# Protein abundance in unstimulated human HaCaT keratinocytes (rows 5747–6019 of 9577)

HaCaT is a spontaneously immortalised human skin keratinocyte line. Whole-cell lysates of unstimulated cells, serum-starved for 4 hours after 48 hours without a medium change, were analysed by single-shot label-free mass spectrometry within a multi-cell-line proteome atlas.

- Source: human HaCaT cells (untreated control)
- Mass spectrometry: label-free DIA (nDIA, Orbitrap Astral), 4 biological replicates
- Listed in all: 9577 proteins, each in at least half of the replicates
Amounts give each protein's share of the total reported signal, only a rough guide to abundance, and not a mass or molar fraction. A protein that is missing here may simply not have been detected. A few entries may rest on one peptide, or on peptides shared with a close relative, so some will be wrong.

OPHN1: 12 ppm; PEDS1: 12 ppm; SERF2: 12 ppm; SLC35E1: 12 ppm; TAX1BP1: 12 ppm; STXBP1: 12 ppm; RSL24D1: 12 ppm; MTCL2: 12 ppm; NDUFA1: 12 ppm; HAUS8: 12 ppm; TMEM115: 12 ppm.
DDX60L: 12 ppm; FAM111A: 12 ppm; PATJ: 12 ppm; ARHGAP27: 12 ppm; ALG10: 12 ppm; LENG9: 12 ppm; SLC4A2: 12 ppm; FKBP5: 12 ppm; TRIM14: 12 ppm; ZFYVE1: 12 ppm; TEP1: 12 ppm.
KAT8: 12 ppm; PINX1: 12 ppm; SYTL4: 12 ppm; TATDN2: 12 ppm; C1orf52: 12 ppm; PLSCR3: 12 ppm; POLG2: 12 ppm; BRWD1: 12 ppm; KATNB1: 12 ppm; RPP25: 12 ppm; PDPK1: 12 ppm.
CYBA: 12 ppm; KIRREL1: 12 ppm; MSL1: 12 ppm; LIMCH1: 12 ppm; LIMK2: 12 ppm; SIPA1L1: 12 ppm; AASS: 12 ppm; ARFRP1: 12 ppm; WRAP53: 12 ppm; MAP3K2: 12 ppm; PRR14: 12 ppm.
SYNPO: 12 ppm; STK11IP: 12 ppm; APH1A: 12 ppm; FAM210B: 12 ppm; SLC39A11: 12 ppm; PPP2R3B: 12 ppm, seen in 3 of 4; SETD2: 12 ppm; MAP7: 12 ppm; KDM3A: 12 ppm; RHBDD2: 12 ppm; SLC31A1: 12 ppm.
CALB2: 12 ppm; SLC39A10: 12 ppm; KCMF1: 12 ppm; USP16: 12 ppm; KCTD1: 12 ppm; RNF14: 12 ppm; TDRD7: 12 ppm; OAS1: 12 ppm; TCP11L2: 12 ppm; KMT2B: 12 ppm; MIS12: 12 ppm.
DUOX1: 12 ppm; RNF113B: 12 ppm; IPO13: 12 ppm; TEDC1: 12 ppm; COBL: 12 ppm; RNF123: 12 ppm; MANBA: 12 ppm; RIOK2: 12 ppm; EOGT: 12 ppm; COL18A1: 12 ppm; NAA16: 12 ppm.
TASOR2: 12 ppm; CYP1A1: 12 ppm; TMF1: 12 ppm; TAF1L: 12 ppm; NTHL1: 12 ppm; UBE2E1: 12 ppm; UNC13D: 12 ppm; CDKN2AIPNL: 12 ppm; TMEM30B: 12 ppm; SPG11: 12 ppm; SAC3D1: 12 ppm.
CDKN2B: 12 ppm; TMEM141: 12 ppm; PPP1R21: 12 ppm; PCNT: 12 ppm; PRR15: 12 ppm; RPAIN: 12 ppm; GTF2H1: 12 ppm; RBM45: 12 ppm; CRYBG2: 12 ppm; MID1: 12 ppm; INO80: 12 ppm.
DPAGT1: 12 ppm; TBC1D9: 12 ppm; SMIM12: 12 ppm; FRA10AC1: 12 ppm; MMP28: 12 ppm; ESPN: 12 ppm; ZNF593: 12 ppm; TTF2: 12 ppm; RIPK3: 12 ppm; ZNF512: 12 ppm; TAF5: 12 ppm.
NOTCH2: 12 ppm; MED8: 12 ppm; CAPN15: 12 ppm; SUPT7L: 12 ppm; TTC9: 12 ppm; AMPD3: 12 ppm; TBC1D22B: 12 ppm; IL1RAP: 12 ppm; TGFBRAP1: 12 ppm; CCDC18: 12 ppm; PARL: 12 ppm.
GCFC2: 12 ppm; ARL14EP: 12 ppm; HSPB6: 12 ppm; SH3RF1: 12 ppm; FBXO45: 11 ppm; TPPP3: 11 ppm; PANK3: 11 ppm; NCOA3: 11 ppm; MMADHC: 11 ppm; TMEM87B: 11 ppm; MATN2: 11 ppm.
TANGO6: 11 ppm; ZNF143: 11 ppm; ARID4B: 11 ppm; BCKDHB: 11 ppm; TNRC6B: 11 ppm; MED13: 11 ppm; ATG12: 11 ppm; CHMP4C: 11 ppm; KDM4B: 11 ppm; HACD4: 11 ppm; MRPL42: 11 ppm.
BCAP29: 11 ppm; ABHD17A: 11 ppm; SAPCD2: 11 ppm; EPHB2: 11 ppm; MAN1A2: 11 ppm; BDH2: 11 ppm; FOXP1: 11 ppm; ZDHHC3: 11 ppm; MASTL: 11 ppm; PUS10: 11 ppm; ZC3HAV1L: 11 ppm.
ITPKC: 11 ppm; ATG2B: 11 ppm; ABHD6: 11 ppm; HIPK1: 11 ppm; PHC2: 11 ppm; SDHAF2: 11 ppm; PHKA1: 11 ppm; ARL6: 11 ppm; ACTR5: 11 ppm; IREB2: 11 ppm; AP4B1: 11 ppm.
ATG2A: 11 ppm; ZNF579: 11 ppm; FAM120B: 11 ppm; AGO3: 11 ppm; NAV3: 11 ppm; FASTKD1: 11 ppm; GALNT12: 11 ppm; CASC3: 11 ppm; TLCD3A: 11 ppm; ADNP2: 11 ppm; ZC3H12C: 11 ppm.
DOLK: 11 ppm; MRPL32: 11 ppm; MTMR10: 11 ppm; MITD1: 11 ppm; PIK3C2B: 11 ppm; TOR2A: 11 ppm; AFTPH: 11 ppm; CYB5R4: 11 ppm; CENPS: 11 ppm; AKAP12: 11 ppm; NOTCH4: 11 ppm.
GABARAPL2: 11 ppm; SHROOM2: 11 ppm; SERINC1: 11 ppm; CCNYL1: 11 ppm; CEACAM6: 11 ppm; ARMC9: 11 ppm; FPGS: 11 ppm; UVRAG: 11 ppm; SLC25A46: 11 ppm; PRKRIP1: 11 ppm; VMA12: 11 ppm.
FUT8: 11 ppm; KBTBD2: 11 ppm; CDC26: 11 ppm; SHKBP1: 11 ppm; SIRT6: 11 ppm; WNT10A: 11 ppm; WEE1: 11 ppm; PLCXD3: 11 ppm; SNX24: 11 ppm; MTG2: 11 ppm; PIK3CB: 11 ppm.
CRELD2: 11 ppm; CTDSP1: 11 ppm; TATDN3: 11 ppm; AHCYL2: 11 ppm; MCAM: 11 ppm; TEX261: 11 ppm; UHRF2: 11 ppm; DHX32: 11 ppm; LHFPL6: 11 ppm; BBLN: 11 ppm; NAAA: 11 ppm.
TTC17: 11 ppm; TSC22D4: 11 ppm; CHCHD10: 11 ppm; TWSG1: 11 ppm; DOCK10: 11 ppm; SNX8: 11 ppm; BRAF: 11 ppm; MON1B: 11 ppm; GLRX: 11 ppm; GPN3: 11 ppm; PKMYT1: 11 ppm.
DNAJA4: 11 ppm; BECN1: 11 ppm; GMIP: 11 ppm; ZSCAN21: 11 ppm; ACSS1: 11 ppm; MAST4: 11 ppm; TNFAIP8: 11 ppm; PSRC1: 11 ppm; CCDC80: 11 ppm; SS18: 11 ppm; PMS2P11: 11 ppm.
KLC3: 11 ppm; TAB2: 11 ppm; RERE: 11 ppm; LIN9: 11 ppm; GEMIN7: 11 ppm; MED6: 11 ppm; MLLT1: 11 ppm; CEP78: 11 ppm; FAM107B: 11 ppm; EPHA1: 11 ppm; VPS8: 11 ppm.
RBPJ: 11 ppm; TSPAN1: 11 ppm; PMM1: 11 ppm; KDM5A: 11 ppm; MKNK1: 11 ppm; RNF149: 11 ppm; FEM1B: 11 ppm; GPAT3: 11 ppm; MCUR1: 11 ppm; CCNDBP1: 11 ppm; PRKAR1B: 11 ppm.
MTERF4: 11 ppm; CRTC1: 11 ppm; DLG3: 11 ppm; CLEC16A: 11 ppm; ASB9: 11 ppm; MROH1: 11 ppm; EDIL3: 11 ppm; WDTC1: 11 ppm; CRBN: 11 ppm.